**Serum lipids of untreated adult Sprague-Dawley rats, positive-ion lipidomics (1 to 191 of 575)**

Serum was collected, mostly from a tail artery, from young adult male and female Sprague-Dawley rats before a sham procedure, so these animals were still untreated when sampled. Lipids were extracted with isopropanol and profiled by reversed-phase liquid chromatography–mass spectrometry in positive ion mode. Identifications were made by accurate mass and, where available, fragmentation spectra, so many species are given only as a class and total chain composition.

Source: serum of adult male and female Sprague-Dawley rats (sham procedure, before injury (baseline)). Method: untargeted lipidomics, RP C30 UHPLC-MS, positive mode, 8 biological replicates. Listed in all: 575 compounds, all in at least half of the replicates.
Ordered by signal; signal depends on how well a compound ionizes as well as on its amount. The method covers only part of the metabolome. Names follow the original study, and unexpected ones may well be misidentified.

PC 36:2
PC 38:4
TG 16:0_18:1_18:1
LPC 16:0
PC 36:4
LPC 18:0
TG 16:1_18:1_18:2
LPC 18:2
PC 34:1
TG 54:3
TG 18:1_18:2_18:2
TG 18:1_18:1_18:2
TG 16:0_18:1_22:6
TG 54:2
LPC 18:1
TG 56:6
TG 18:2_18:2_18:2
LPC 20:4
TG 52:1
TG 16:0_16:0_18:1
PC 36:1
TG 50:2
TG 56:7
SM 42:1;O2
PC 36:3
PC 38:5
TG 54:5
TG 16:0_18:2_20:4
TG 16:0_18:2_18:3
SM 34:1;O2
TG 58:9
PC 38:3
TG 54:7
TG 58:8
PC 32:0
PC 37:4
PC 38:6
CE 20:4
TG 16:0_18:1_22:4
PI 18:0_20:4
TG 56:8
TG 51:2
PC 36:5
TG 53:3
TG 58:10
TG 53:2
PC 35:2
TG 51:3
SM 41:1;O2
TG 16:1_16:1_18:2
TG 57:4
SM 42:3;O2
TG 48:1
TG 56:3
TG 48:2
SM 40:1;O2
PC 34:0
PC O-36:4
TG 56:4
TG 56:9
LPC 22:6
TG 18:2_18:2_18:3
TG 56:2
PC 37:5
TG 58:2
TG 53:4
TG 18:0_18:1_22:6
TG 52:6
TG 60:3
TG 54:1
TG 58:3
CE 18:2
PC 34:3
PC 40:7
PC O-36:5
LPC 20:3
TG 49:2
TG 51:4
TG 60:12
PC 32:1
TG 49:1
TG 52:4
TG 16:0_18:0_22:6
SM 42:2;O2
TG 16:0_16:0_22:6
CE 22:6
TG 55:6
PC 33:1
PC 36:0
LPC 16:1
PC 40:8
PC 38:2
TG 55:2
PC O-34:1
TG 54:8
TG 58:11
TG 60:4
Cer 18:1;O2/24:0
TG 60:9
SM 43:1;O2
PC O-40:7
TG 17:1_18:2_18:2
TG 55:7
PE 18:0_20:4
TG 58:4
TG 62:4
TG 55:4
TG 53:1
TG 48:3
LPC 19:0
PI 16:0_20:4
TG 57:2
TG 62:3
TG 55:3
TG 60:5
SM 34:2;O2
TG 56:1
PC 40:6
LPC 15:0
PC 40:5
Carnitine
PC 35:4
PC 35:1
PC 39:4
TG 60:2
Cer 18:1;O2/24:1
PC 37:2
TG 46:1
TG 57:3
PC 32:2
TG 52:7
PE 18:0_18:2
TG 55:8
PC 35:3
SM 41:2;O2
PC 40:4
SM 40:2;O2
CE 20:5
LPC 20:1
PC O-38:4
LPC 20:5
LPE 18:0
PC O-32:0
PC 30:0
PC 37:3
LPS 20:4
PE O-16:1/22:6
TG 46:2
TG 58:1
PC 31:0
CAR 2:0
TG 57:7
PC 38:1
TG 55:1
TG 58:5
SM 43:2;O2
TG 54:6
PE O-18:1/20:4
LPC 22:5
PC O-18:0
LPE 16:0
TG 57:6
TG 51:1
TG 53:7
PC O-34:2
TG 48:0
SM 36:2;O2
LPC 14:0
SM 36:4;O2
CE 18:1
PE 34:2
TG 60:10
TG 18:0_18:0_20:4
SiE 20:4
SM 38:1;O2
TG 59:5
TG 61:3
PE O-38:6
PE 36:3
TG 57:1
TG 62:5
PC 42:10
TG 47:1
PE O-16:1/20:4
TG 58:6
Cer 18:1;O2/23:0
PC 34:4
PI 34:2
TG 60:6
LPC 17:0
TG 60:7

Phosphatidylcholines, lysophosphatidylcholines and triglycerides rank highest, which is typical of plasma lipoproteins. Cholesteryl esters, sphingomyelins, acylcarnitines and bile acids such as taurocholic acid are also detected further down.